## Gallus gallus ELL (Uncharacterized protein)

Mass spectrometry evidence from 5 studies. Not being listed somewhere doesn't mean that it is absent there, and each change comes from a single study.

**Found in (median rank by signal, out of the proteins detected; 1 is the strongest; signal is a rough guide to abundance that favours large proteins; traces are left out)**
* bursa of Fabricius (Gallus gallus with Reticuloendotheliosis virus); no. 2200 of 5600 (1 study)
* DT40 cells; no. 2700 of 6100 (1 study)
* midbrain; no. 3000 of 5800 (1 study)

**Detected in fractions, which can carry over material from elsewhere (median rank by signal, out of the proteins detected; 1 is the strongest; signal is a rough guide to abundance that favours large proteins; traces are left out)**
* DT40 cells, chromatin; no. 1200 of 4200 (1 study)

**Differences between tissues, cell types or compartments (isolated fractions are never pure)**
* Gallus gallus embryo cells | migrasomes (collagen) vs cell body | 1.5x lower (n=3)
* Gallus gallus embryo cells | migrasomes (trypsin) vs cell body | 1.6x lower (n=2)